TOMM70 (Translocase of outer mitochondrial membrane 70), Bos taurus

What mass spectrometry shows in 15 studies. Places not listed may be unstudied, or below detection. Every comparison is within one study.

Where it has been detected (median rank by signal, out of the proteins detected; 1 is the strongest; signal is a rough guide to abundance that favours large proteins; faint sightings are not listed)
* arcuate nucleus; #250 of 4300 (1 study)
* myoblasts; #360 of 4800 (1 study)
* kidney; #380 of 5200 (1 study)
* embryo; #230 of 1700 (1 study)
* 4-6 cell embryo; #220 of 1600 (1 study)
* 8-12 cell embryo; #260 of 1600 (1 study)
* cerebral cortex; #230 of 1200 (1 study)
* rumen epithelium; #500 of 3000 (1 study)
* MDBK cells (Bos taurus with Caprine alphaherpesvirus 1); #570 of 3100 (1 study)
* MDBK cells; #640 of 3100 (1 study)
* granulosa cells; #880 of 4100 (1 study)
* blastocyst; #670 of 2200 (2 studies, 600 to 730)
* endometrial epithelial cells; #630 of 1700 (1 study)
* corpus luteum; #680 of 1700 (1 study)
* submandibular gland; #1500 of 3100 (1 study)

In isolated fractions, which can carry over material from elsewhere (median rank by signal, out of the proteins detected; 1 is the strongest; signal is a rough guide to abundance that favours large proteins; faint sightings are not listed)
* heart, mitochondria; #330 of 3500 (1 study)
* rod outer segments, membranes; #610 of 2900 (1 study)